## Ced-12 (Ced-12) in Drosophila melanogaster [Q9VKB2]

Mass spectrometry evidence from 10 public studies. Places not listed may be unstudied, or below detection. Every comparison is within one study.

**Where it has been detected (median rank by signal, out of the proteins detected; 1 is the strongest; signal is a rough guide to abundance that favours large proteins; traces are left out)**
- S2R+ cells [rank 1000 of 4200 (1 study)]
- S2 cells (Drosophila melanogaster with Cricket paralysis virus) [rank 930 of 1400 (1 study)]
- S2 cells [rank 940 of 1400 (1 study)]
- head [rank 2300 of 5300 (3 studies, 1900 to 2600)]
- testis [rank 3100 of 5700 (1 study)]
- prepupa [rank 4600 of 6900 (1 study)]

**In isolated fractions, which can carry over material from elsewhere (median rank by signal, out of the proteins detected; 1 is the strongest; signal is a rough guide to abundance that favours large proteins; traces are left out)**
- S2 cells, lipid droplets [rank 570 of 4100 (1 study)]

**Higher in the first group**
- salm knockdown vs wild type, in indirect flight muscles of adult Drosophila melanogaster: 1.6x (n=2)

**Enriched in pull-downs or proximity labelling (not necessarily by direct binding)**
- anti-BRP immunoprecipitation vs IgG control, in immunoprecipitates from synaptosome preparations of adult Drosophila melanogaster heads: 46x (n=4)